== LOC107903514, NAD(P)H dehydrogenase (quinone), Gossypium hirsutum [A0A1U8JA30] ==

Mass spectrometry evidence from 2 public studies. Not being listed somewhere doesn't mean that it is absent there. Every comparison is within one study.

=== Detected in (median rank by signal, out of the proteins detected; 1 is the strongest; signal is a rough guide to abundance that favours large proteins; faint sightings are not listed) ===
pollen, binucleate microspore stage: rank 240 of 4500 (1 study)
leaf: rank 500 of 3000 (1 study)
mature pollen: rank 730 of 4400 (1 study)
pollen: rank 340 of 810 (1 study)
pollen, uninucleate microspore stage: rank 910 of 4400 (1 study)
pollen, tetrad stage: rank 1500 of 4400 (1 study)